# CDH1 (Cadherin-1), Macaca mulatta

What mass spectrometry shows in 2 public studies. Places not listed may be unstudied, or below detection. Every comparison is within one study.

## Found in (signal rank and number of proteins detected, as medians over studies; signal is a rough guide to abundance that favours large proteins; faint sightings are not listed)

seminal plasma: #290 of 1600 (1 study)

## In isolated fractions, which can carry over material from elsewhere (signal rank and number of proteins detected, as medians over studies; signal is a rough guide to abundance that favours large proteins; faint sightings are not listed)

amniotic fluid, depleted of abundant proteins: #350 of 1300 (1 study)

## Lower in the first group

gestation day 135 vs day 85, in albumin-depleted amniotic fluid from pregnant rhesus macaques: 1.6-fold (n=7)